# Plasmodium falciparum PF3D7_1451200 (Uncharacterized protein) [Q8IKW4]

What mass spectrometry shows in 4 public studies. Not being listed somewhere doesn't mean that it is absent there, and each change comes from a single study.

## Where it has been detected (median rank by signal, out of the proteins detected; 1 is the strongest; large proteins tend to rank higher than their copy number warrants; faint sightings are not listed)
• asexual blood stage (Plasmodium falciparum with Homo sapiens): rank 1500 of 5900 (1 study)
• gametocytes: rank 1900 of 4300 (1 study)
• cultured cells: rank 2000 of 3800 (2 studies, 1200 to 2800)

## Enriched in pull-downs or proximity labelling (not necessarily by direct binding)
• PHD2-GFP pull-down vs control beads, in GFP-trap pull-downs from nuclear extract of mixed-stage asexual Plasmodium falciparum 3D7 parasites: 7.9-fold (n=4)
• PF3D7_1225200-GFP pull-down vs control beads, in GFP-trap pull-downs from nuclear extract of mixed-stage asexual Plasmodium falciparum 3D7 parasites: 4.2-fold (n=4)
• PF3D7_1451200-GFP pull-down vs control beads, in GFP-trap pull-downs from nuclear extract of mixed-stage asexual Plasmodium falciparum 3D7 parasites: 16-fold (n=4)
• BDP2-HA pull-down vs control beads, in anti-HA pull-downs from nuclear extract of mixed-stage asexual Plasmodium falciparum 3D7 parasites: 11-fold (n=4)
• H2B.Z K3/8/13/14/18-acetylated peptide vs unmodified peptide, in histone H2B.Z tail peptide pull-downs from nuclear extract of mixed-stage asexual Plasmodium falciparum 3D7 parasites: 9.1-fold (n=6)